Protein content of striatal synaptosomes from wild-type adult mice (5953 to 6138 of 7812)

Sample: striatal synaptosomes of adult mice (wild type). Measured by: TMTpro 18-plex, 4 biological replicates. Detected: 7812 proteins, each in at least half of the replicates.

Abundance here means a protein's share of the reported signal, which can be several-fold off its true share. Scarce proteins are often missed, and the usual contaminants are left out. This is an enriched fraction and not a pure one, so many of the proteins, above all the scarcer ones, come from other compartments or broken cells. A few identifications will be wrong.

Nup214, Nuclear pore complex protein Nup214 [4.3 ppm, annotated in: nucleus and nuclear pore complex]
Thnsl2, Threonine synthase-like 2 [4.3 ppm]
Tspan15, Tetraspanin-15 [4.3 ppm, annotated in: cell membrane and late endosome membrane]
Mrps21, Small ribosomal subunit protein bS21m [4.3 ppm, annotated in: mitochondrion]
Rbm15, RNA-binding protein 15 [4.3 ppm, annotated in: nucleus and nucleoplasm]
Derl1, Derlin-1 [4.3 ppm, annotated in: endoplasmic reticulum]
Rffl, E3 ubiquitin-protein ligase rififylin [4.3 ppm, annotated in: cytoplasm and cytosol]
Zdhhc8, Palmitoyltransferase ZDHHC8 [4.3 ppm, annotated in: Golgi and mitochondrion]
Tmem198, Transmembrane protein 198 [4.3 ppm, annotated in: membrane and cell membrane]
Lrsam1, E3 ubiquitin-protein ligase LRSAM1 [4.3 ppm, annotated in: cytoplasm]
Mtcl1 [4.3 ppm]
Tmem63a, Mechanosensitive cation channel TMEM63A [4.3 ppm, annotated in: lysosome and early endosome membrane]
Tbc1d4, TBC1 domain family member 4 [4.3 ppm, annotated in: cytoplasm]
Ano4, Anoctamin-4 [4.3 ppm, annotated in: cell membrane]
Tlnrd1, Talin rod domain-containing protein 1 [4.3 ppm]
Fam169a, Soluble lamin-associated protein of 75 kDa [4.3 ppm, annotated in: nucleus]
Uprt, Uracil phosphoribosyltransferase homolog [4.3 ppm, annotated in: cytoplasm and nucleus]
Zbtb8os, Protein archease [4.3 ppm]
Snapin, SNARE-associated protein Snapin [4.3 ppm, annotated in: membrane and cytoplasm]
Pcdhga3, Protocadherin gamma A3 [4.3 ppm]
Slc4a2, Anion exchange protein 2 [4.3 ppm, annotated in: apical cell membrane and basolateral cell membrane]
S100a16, Protein S100-A16 [4.3 ppm, annotated in: nucleus and nucleolus]
Mtmr14, Phosphatidylinositol-3,5-bisphosphate 3-phosphatase MTMR14 [4.3 ppm, annotated in: cytoplasm]
Vrk1, Serine/threonine-protein kinase VRK1 [4.3 ppm, annotated in: nucleus and cytoplasm]
Atg2a, Autophagy-related protein 2 homolog A [4.3 ppm, annotated in: preautophagosomal structure membrane and lipid droplet]
Retreg1, Reticulophagy regulator 1 [4.3 ppm, annotated in: Golgi and endoplasmic reticulum]
Pcdhga9, Protocadherin gamma A9 [4.3 ppm]
Ripor2, Rho family-interacting cell polarization regulator 2 [4.3 ppm, annotated in: cytoplasm and cytoskeleton]
Chrnb2, Neuronal acetylcholine receptor subunit beta-2 [4.3 ppm, annotated in: synaptic cell membrane and cell membrane]
Flrt1, Leucine-rich repeat transmembrane protein FLRT1 [4.3 ppm, annotated in: cell membrane and endoplasmic reticulum]
Dnajc15, DnaJ homolog subfamily C member 15 [4.3 ppm, annotated in: mitochondrion]
Sowaha, Ankyrin repeat domain-containing protein SOWAHA [4.3 ppm]
Cers1, Ceramide synthase 1 [4.3 ppm, annotated in: endoplasmic reticulum]
Tbc1d19, TBC1 domain family, member 19 [4.3 ppm]
Fchsd1, F-BAR and double SH3 domains protein 1 [4.3 ppm, annotated in: cytoplasm and perikaryon]
Spag7, Sperm-associated antigen 7 [4.3 ppm, annotated in: nucleus]
Parg, Poly(ADP-ribose) glycohydrolase [4.3 ppm, annotated in: nucleus]
Nhsl1, NHS-like protein 1 [4.3 ppm]
Nat14, Probable N-acetyltransferase 14 [4.2 ppm, annotated in: membrane]
Fam81a, Protein FAM81A [4.2 ppm, annotated in: postsynaptic density and cytoplasm]
Sil1, Nucleotide exchange factor SIL1 [4.2 ppm, annotated in: endoplasmic reticulum]
Casp8ap2, CASP8-associated protein 2 [4.2 ppm, annotated in: cytoplasm and nucleus]
Sf3a3, Splicing factor 3A subunit 3 [4.2 ppm, annotated in: nucleus]
Pcdhac2, Protocadherin alpha C2 [4.2 ppm]
Ikbkb, Inhibitor of nuclear factor kappa-B kinase subunit beta [4.2 ppm, annotated in: cytoplasm and nucleus]
Syt9, Synaptotagmin-9 [4.2 ppm, annotated in: cytoplasmic vesicle and secretory vesicle]
Itih5, Inter-alpha-trypsin inhibitor heavy chain H5 [4.2 ppm, annotated in: secreted]
Dnajb5, DnaJ homolog subfamily B member 5 [4.2 ppm]
uc033hay.1 [4.2 ppm]
Qpct, Glutaminyl-peptide cyclotransferase [4.2 ppm, annotated in: secreted]
Inpp5d, Phosphatidylinositol 3,4,5-trisphosphate 5-phosphatase 1 [4.2 ppm, annotated in: cytoplasm and cell membrane]
Ipo13, Importin-13 [4.2 ppm, annotated in: cytoplasm and nucleus]
Casd1, N-acetylneuraminate (7)9-O-acetyltransferase [4.2 ppm, annotated in: Golgi]
Dennd4a, DENN/MADD domain-containing 4A [4.2 ppm]
Adar, Double-stranded RNA-specific adenosine deaminase [4.2 ppm, annotated in: cytoplasm and nucleus]
Stk11ip, Serine/threonine-protein kinase 11-interacting protein [4.2 ppm, annotated in: cytoplasm]
Jmjd6, Bifunctional arginine demethylase and lysyl-hydroxylase JMJD6 [4.2 ppm, annotated in: nucleus and nucleoplasm]
Cmc2, COX assembly mitochondrial protein 2 homolog [4.2 ppm, annotated in: mitochondrion]
Hps1, BLOC-3 complex member HPS1 [4.2 ppm]
Tns2, Tensin-2 [4.2 ppm, annotated in: cell junction and focal adhesion]
Tm7sf2, Delta(14)-sterol reductase TM7SF2 [4.2 ppm, annotated in: endoplasmic reticulum and microsome membrane]
Mrpl32, Large ribosomal subunit protein bL32m [4.2 ppm, annotated in: mitochondrion]
Csmd2, CUB and Sushi multiple domains 2 [4.2 ppm]
Lrrn3, Leucine-rich repeat neuronal protein 3 [4.2 ppm, annotated in: membrane]
Fuom, Fucose mutarotase [4.2 ppm]
Plekha7, Pleckstrin homology domain-containing family A member 7 [4.2 ppm, annotated in: cell junction and adherens junction]
Commd4, COMM domain-containing protein 4 [4.2 ppm, annotated in: cytoplasm and nucleus]
Cdh19, Cadherin 19, type 2 [4.2 ppm]
Igdcc4, Immunoglobulin superfamily DCC subclass member 4 [4.2 ppm, annotated in: cell membrane]
Tmem87b, Transmembrane protein 87B [4.2 ppm, annotated in: Golgi]
Ccdc163, Coiled-coil domain-containing 163 [4.2 ppm]
Stard3nl, STARD3 N-terminal-like protein [4.2 ppm, annotated in: late endosome membrane]
Ptcd1, Pentatricopeptide repeat-containing protein 1, mitochondrial [4.2 ppm, annotated in: mitochondrion]
Ufsp2, Ufm1-specific protease 2 [4.2 ppm, annotated in: endoplasmic reticulum and cytoplasm]
Clock, Circadian locomoter output cycles protein kaput [4.2 ppm, annotated in: nucleus and cytoplasm]
Ciao3, Cytosolic iron-sulfur assembly component 3 [4.2 ppm]
Spata31, Spermatogenesis-associated protein 31 [4.2 ppm, annotated in: cytoplasmic vesicle and secretory vesicle]
Zfr, Zinc finger RNA-binding protein [4.2 ppm, annotated in: nucleus and cytoplasm]
Pank2, Pantothenate kinase 2, mitochondrial [4.2 ppm, annotated in: cytoplasm and cytosol]
Ptprc, Receptor-type tyrosine-protein phosphatase C [4.2 ppm, annotated in: cell membrane and membrane raft]
Desi1, Desumoylating isopeptidase 1 [4.2 ppm, annotated in: cytoplasm and nucleus]
Wdr19, WD repeat-containing protein 19 [4.2 ppm, annotated in: cell projection and cilium]
Ppig, Peptidyl-prolyl cis-trans isomerase G [4.2 ppm, annotated in: nucleus]
Npdc1, Neural proliferation differentiation and control protein 1 [4.1 ppm, annotated in: membrane]
Ret, Proto-oncogene tyrosine-protein kinase receptor Ret [4.1 ppm, annotated in: cell membrane and endosome membrane]
Rhof, Rho-related GTP-binding protein RhoF [4.1 ppm, annotated in: cell membrane and cytoplasm]
Nfxl1, Nuclear transcription factor, X-box-binding-like 1 [4.1 ppm]
Hspb8, Heat shock protein beta-8 [4.1 ppm, annotated in: cytoplasm and nucleus]
Tango2, Transport and Golgi organization 2 homolog [4.1 ppm, annotated in: cytoplasm and mitochondrion]
Tmem259, Membralin [4.1 ppm, annotated in: endoplasmic reticulum]
Far1, Fatty acyl-CoA reductase 1 [4.1 ppm, annotated in: peroxisome]
Ttc27, Tetratricopeptide repeat protein 27 [4.1 ppm]
Arhgef40, Rho guanine nucleotide exchange factor 40 [4.1 ppm, annotated in: cytoplasm]
Dop1a, Protein DOP1A [4.1 ppm, annotated in: Golgi]
Snu13, NHP2-like protein 1 [4.1 ppm, annotated in: nucleus and nucleolus]
Dnaaf10, Dynein axonemal assembly factor 10 [4.1 ppm, annotated in: dynein axonemal particle]
Dzip3, E3 ubiquitin-protein ligase DZIP3 [4.1 ppm, annotated in: cytoplasm]
Birc2, Baculoviral IAP repeat-containing protein 2 [4.1 ppm, annotated in: cytoplasm and nucleus]
Hdac1, Histone deacetylase 1 [4.1 ppm, annotated in: nucleus]
Amotl2, Angiomotin-like protein 2 [4.1 ppm, annotated in: recycling endosome and cytoplasm]
Dpcd, Protein DPCD [4.1 ppm]
Abcg4, ATP-binding cassette subfamily G member 4 [4.1 ppm, annotated in: cell membrane and cytoplasmic vesicle membrane]
Tnfaip8l3, Tumor necrosis factor alpha-induced protein 8-like protein 3 [4.1 ppm, annotated in: cytoplasm and cell membrane]
Polr2a, DNA-directed RNA polymerase II subunit RPB1 [4.1 ppm, annotated in: nucleus and cytoplasm]
Nup98, Nuclear pore complex protein Nup98-Nup96 [4.1 ppm, annotated in: nucleus and nuclear pore complex]
Tbc1d8, TBC1 domain family member 8 [4.1 ppm]
Htatsf1, 17S U2 SnRNP complex component HTATSF1 [4.1 ppm, annotated in: nucleus and chromosome]
Polr2b, DNA-directed RNA polymerase II subunit RPB2 [4.1 ppm, annotated in: nucleus]
Trpc3, Short transient receptor potential channel 3 [4.1 ppm, annotated in: cell membrane]
Man1b1, Endoplasmic reticulum mannosyl-oligosaccharide 1,2-alpha-mannosidase [4.1 ppm, annotated in: endoplasmic reticulum]
Nup62, Nuclear pore glycoprotein p62 [4.1 ppm, annotated in: nucleus and nuclear pore complex]
Hsbp1, Heat shock factor-binding protein 1 [4.1 ppm, annotated in: nucleus]
Tor1aip2, Torsin-1A-interacting protein 2 [4.1 ppm, annotated in: endoplasmic reticulum and nucleus]
Ddx46, Probable ATP-dependent RNA helicase DDX46 [4.1 ppm, annotated in: nucleus and cajal body]
Rbm8a, RNA-binding protein 8A [4.1 ppm, annotated in: nucleus and cytoplasm]
Ift22, Intraflagellar transport protein 22 homolog [4.1 ppm, annotated in: cell projection and cilium]
Itgb3, Integrin beta-3 [4.1 ppm, annotated in: cell membrane and cell projection]
Ahsg, Alpha-2-HS-glycoprotein [4.1 ppm, annotated in: secreted]
Ubac2, Ubiquitin-associated domain-containing protein 2 [4.1 ppm, annotated in: endoplasmic reticulum]
Alg9, Alpha-1,2-mannosyltransferase ALG9 [4.1 ppm, annotated in: endoplasmic reticulum]
Chchd2, Coiled-coil-helix-coiled-coil-helix domain-containing protein 2 [4.1 ppm, annotated in: nucleus and mitochondrion]
Znf521, Zinc finger protein 521 [4.1 ppm, annotated in: nucleus]
Baz2a, Bromodomain adjacent to zinc finger domain protein 2A [4.1 ppm, annotated in: nucleus and nucleolus]
Mtrf1l, Peptide chain release factor 1-like, mitochondrial [4.1 ppm, annotated in: mitochondrion]
Prcp, Lysosomal Pro-X carboxypeptidase [4.1 ppm, annotated in: lysosome]
Plppr5, Phospholipid phosphatase-related protein type 5 [4.1 ppm, annotated in: cell membrane]
Pcdhga11, Protocadherin gamma A11 [4 ppm]
Znf706, Zinc finger protein 706 [4 ppm, annotated in: cytoplasm and nucleus]
Tgm2, Protein-glutamine gamma-glutamyltransferase 2 [4 ppm, annotated in: cytoplasm and cytosol]
Acvr1, Activin receptor type-1 [4 ppm, annotated in: membrane]
Tmem278, Transmembrane protein 278 [4 ppm, annotated in: membrane]
Cpsf2, Cleavage and polyadenylation specificity factor subunit 2 [4 ppm, annotated in: nucleus]
Lpin1, Phosphatidate phosphatase LPIN1 [4 ppm, annotated in: mitochondrion and cytoplasm]
Pank1, Pantothenate kinase 1 [4 ppm, annotated in: nucleus and nucleolus]
Cobll1, Cordon-bleu protein-like 1 [4 ppm]
Cx3cl1, Fractalkine [4 ppm, annotated in: cell membrane and secreted]
Mrps33, Small ribosomal subunit protein mS33 [4 ppm, annotated in: mitochondrion]
Syt13, Synaptotagmin-13 [4 ppm, annotated in: cytoplasmic vesicle membrane]
Moxd1, DBH-like monooxygenase protein 1 [4 ppm, annotated in: endoplasmic reticulum]
Nadk, NAD kinase [4 ppm]
Metap2 [4 ppm]
Ube2e2, Ubiquitin-conjugating enzyme E2 E2 [4 ppm]
Kat6a, Histone acetyltransferase KAT6A [4 ppm, annotated in: nucleus and nucleolus]
Rwdd2a, RWD domain-containing protein 2A [4 ppm]
Optn, Optineurin [4 ppm, annotated in: cytoplasm and perinuclear region]
Mvd, Diphosphomevalonate decarboxylase [4 ppm, annotated in: cytoplasm]
Trak2, Trafficking protein, kinesin-binding 2 [4 ppm]
Psmb8, Proteasome subunit beta type-8 [4 ppm, annotated in: cytoplasm and nucleus]
Sema4c, Semaphorin-4C [4 ppm, annotated in: postsynaptic density membrane and cytoplasmic vesicle]
Dcaf11, DDB1- and CUL4-associated factor 11 [4 ppm]
Pcdh8, Protocadherin-8 [4 ppm, annotated in: cell membrane and cell projection]
Rnd2, Rho-related GTP-binding protein RhoN [4 ppm, annotated in: cytoplasmic vesicle and secretory vesicle]
Nudt13, NAD(P)H pyrophosphatase NUDT13, mitochondrial [4 ppm, annotated in: mitochondrion]
Mug1, Murinoglobulin-1 [4 ppm, annotated in: secreted]
Smarcc1, SWI/SNF complex subunit SMARCC1 [4 ppm, annotated in: nucleus and cytoplasm]
Snrpg, Small nuclear ribonucleoprotein G [4 ppm, annotated in: cytoplasm and cytosol]
Tnks, Poly [ADP-ribose] polymerase tankyrase-1 [4 ppm, annotated in: cytoplasm and Golgi]
Unc80, Protein unc-80 homolog [4 ppm, annotated in: cell membrane and cell projection]
Sptlc2, Serine palmitoyltransferase 2 [4 ppm, annotated in: endoplasmic reticulum]
Gale, UDP-glucose 4-epimerase [4 ppm]
Samhd1, Deoxynucleoside triphosphate triphosphohydrolase SAMHD1 [4 ppm, annotated in: nucleus and chromosome]
Rpusd2, Pseudouridylate synthase RPUSD2 [4 ppm]
Cpsf6, Cleavage and polyadenylation specificity factor subunit 6 [4 ppm, annotated in: nucleus and nucleoplasm]
Dpagt1, UDP-N-acetylglucosamine--dolichyl-phosphate N-acetylglucosaminephosphotransferase [4 ppm, annotated in: endoplasmic reticulum]
Sdf2l1, Stromal cell-derived factor 2-like protein 1 [4 ppm, annotated in: endoplasmic reticulum]
Sh3rf1, E3 ubiquitin-protein ligase SH3RF1 [4 ppm, annotated in: cytoplasm and perinuclear region]
Prmt9, Protein arginine N-methyltransferase 9 [4 ppm, annotated in: cytoplasm]
Slc9a8, Sodium/hydrogen exchanger 8 [4 ppm, annotated in: Golgi and endosome]
Rgma, Repulsive guidance molecule A [4 ppm, annotated in: cell membrane]
Glyctk, Glycerate kinase [4 ppm, annotated in: cytoplasm]
Son, Protein SON [3.9 ppm, annotated in: nucleus]
Stard3, StAR-related lipid transfer protein 3 [3.9 ppm, annotated in: late endosome membrane]
Cdk12, Cyclin-dependent kinase 12 [3.9 ppm, annotated in: nucleus]
Bbs7, BBSome complex member BBS7 [3.9 ppm, annotated in: cell projection and cilium membrane]
Gdf11, Growth/differentiation factor 11 [3.9 ppm, annotated in: secreted]
Sec14l1, SEC14-like protein 1 [3.9 ppm, annotated in: cytoplasm and Golgi]
Mrm3, rRNA methyltransferase 3, mitochondrial [3.9 ppm, annotated in: mitochondrion]
Ano6, Anoctamin-6 [3.9 ppm, annotated in: cell membrane]
Rbm25, RNA-binding protein 25 [3.9 ppm, annotated in: nucleus and cytoplasm]
Mtr, Methionine synthase [3.9 ppm, annotated in: cytoplasm]
Cutc, Copper homeostasis protein cutC homolog [3.9 ppm, annotated in: cytoplasm and nucleus]
Zdhhc14, Palmitoyltransferase ZDHHC14 [3.9 ppm, annotated in: endoplasmic reticulum and Golgi]
Lrrc14, Leucine-rich repeat-containing protein 14 [3.9 ppm, annotated in: cytoplasm]
Psme4, Proteasome activator complex subunit 4 [3.9 ppm, annotated in: cytoplasm and cytosol]
Plpp7, Inactive phospholipid phosphatase 7 [3.9 ppm, annotated in: nucleus and endoplasmic reticulum]
Macroh2a2, Core histone macro-H2A.2 [3.9 ppm, annotated in: nucleus and chromosome]